Title: Rattus norvegicus Dcun1d3 DCN1-like protein 3 [Q4V8B2]

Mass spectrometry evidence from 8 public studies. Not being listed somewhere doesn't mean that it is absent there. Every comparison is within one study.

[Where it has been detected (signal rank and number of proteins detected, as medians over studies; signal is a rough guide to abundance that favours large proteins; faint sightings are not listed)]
* bone marrow mesenchymal stromal cells; no. 2400 of 7300 (1 study)
* medial prefrontal cortex; no. 3100 of 4500 (1 study)
* neurointermediate lobe of pituitary; no. 4300 of 7400 (2 studies, 4300 to 4400)
* spinal cord; no. 4700 of 7100 (1 study)
* hippocampus; no. 5300 of 8500 (2 studies, 4900 to 5800)

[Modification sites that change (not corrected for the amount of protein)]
* S17 phosphorylation (Q4V8B2): TPA vs untreated — differentiated rat L6 myotubes — 16-fold higher (n=3)
* S17 phosphorylation (Q4V8B2): hyperosmotic stress vs untreated — differentiated rat L6 myotubes — 3-fold higher (n=3)